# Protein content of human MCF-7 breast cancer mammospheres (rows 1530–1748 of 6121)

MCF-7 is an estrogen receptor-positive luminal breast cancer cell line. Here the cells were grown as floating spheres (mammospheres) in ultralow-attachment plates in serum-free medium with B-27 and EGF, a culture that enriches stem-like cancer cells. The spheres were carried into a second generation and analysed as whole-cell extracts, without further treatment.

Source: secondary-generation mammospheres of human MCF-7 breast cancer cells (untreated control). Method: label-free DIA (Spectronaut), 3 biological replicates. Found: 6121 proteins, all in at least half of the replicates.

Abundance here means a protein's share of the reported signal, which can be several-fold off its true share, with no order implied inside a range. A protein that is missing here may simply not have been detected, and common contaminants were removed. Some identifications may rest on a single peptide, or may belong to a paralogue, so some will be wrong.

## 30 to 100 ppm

• ABCF3
• ABI1
• ACBD7
• ACOT9
• ACTR3
• ALKBH5
• ANKFY1
• ANXA9
• AP3D1
• ARFGEF3
• ARFRP1
• ARIH1
• ARL2
• ARLN
• ARPC1A
• ATP2B4
• AUP1
• BCAS2
• BCL2L1
• BID
• BRAT1
• C1orf226
• CANT1
• CAPZA2
• CASKIN2
• CASP6
• CCDC22
• CCDC30
• CCDC51
• CCDC85C
• CCDC93
• CD46
• CDK2
• CHDH
• CHRAC1
• CNOT9
• COA4
• COG1
• COG4
• COG5
• COG6
• COPS3
• COPZ2
• COQ7
• CREB3L4
• CRELD2
• CYSTM1
• DBNL
• DDX39A
• DDX50
• DHRS13
• DKC1
• DNAAF5
• DPP9
• DUSP3
• EBP
• EIF2B5
• ENO2
• EPB41L5
• EXOSC6
• FAM3C
• FXR2
• GCDH
• GLRX5
• GLUL
• GRHL2
• GRID2IP
• GSKIP
• GSTM4
• GTF3C1
• GTF3C2
• HAGH
• HIP1
• HOOK2
• HSBP1
• HSPBP1
• HTATSF1
• IDUA
• IGFBP2
• IMMT
• INTS3
• ITGAV
• KLC2
• LAMB2
• LAMTOR3
• LDHD
• LEMD2
• LEO1
• LPIN3
• LSM5
• LUC7L
• LYPLAL1
• MANBA
• MAPK13
• MCMBP
• MEAK7
• MFSD10
• MGAT2
• MICU1
• MLYCD
• MMRN2
• MOCS3
• MON2
• MRFAP1
• MRPL3
• MRPL41
• MRPL50
• MRPS18B
• MRPS21
• MRPS35
• MT-CYB
• MT-ND4
• NAB2
• NCSTN
• NDUFA3
• NDUFS4
• NDUFS7
• NECTIN2
• NEU1
• NFATC2
• NIF3L1
• NIPSNAP1
• NIPSNAP3A
• NME2P1
• NRBP1
• NSUN5
• NUBP1
• NUDT16
• NUP54
• NUP88
• OSBP
• PARP1
• PAWR
• PBXIP1
• PDZD11
• PELO
• PLAA
• PLCH1
• POFUT1
• POGZ
• PPP1R10
• PPP5C
• PPP6R1
• PTPN23
• PURA
• RAB27A
• RABAC1
• RABGEF1
• RACK1
• RAE1
• RAMAC
• RBM10
• RBM28
• RDH14
• RECQL5
• REEP4
• RING1
• RPA3
• RRBP1
• RTKN
• S100A9
• SCRN2
• SCYL1
• SEC24A
• SEH1L
• SFXN3
• SH3GL1
• SKIC2
• SLC19A2
• SLC35A2
• SLC35F6
• SLC6A8
• SLIRP
• SMDT1
• SMURF1
• SNRPB2
• SNX1
• SPAG9
• SSR3
• SSRP1
• STX8
• TAX1BP3
• TC2N
• THYN1
• TIMM9
• TMED3
• TMED8
• TMEM11
• TMEM179B
• TMEM238
• TMEM41B
• TMT1B
• TMTC3
• TMUB1
• TMX3
• TOMM34
• TOMM40
• TRAF2
• TRIM24
• TRIR
• TSC22D4
• TST
• UBE2D1/UBE2D4
• UBE3C
• UBL4A
• UBLCP1
• UBR4
• UBXN4
• UQCC5
• USP47
• VAMP3
• VN1R5
• VPS16
• WDR82
• YBX3
• YIPF5
• ZC3H15
• ZC3H6
• ZNF709